## Kininogen 1 (kng1), Danio rerio

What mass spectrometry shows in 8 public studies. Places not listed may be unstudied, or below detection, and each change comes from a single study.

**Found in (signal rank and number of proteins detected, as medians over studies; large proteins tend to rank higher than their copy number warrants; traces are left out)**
* atrium  #820 of 5300 (1 study)
* heart  #520 of 1200 (1 study)
* heart atrium  #530 of 830 (1 study)
* ventricle  #1400 of 5000 (1 study)
* sperm  #1400 of 4700 (1 study)
* eye  #950 of 1700 (2 studies, 210 to 1700)
* larval trunk  #2600 of 5700 (1 study)
* larva  #3200 of 6000 (1 study)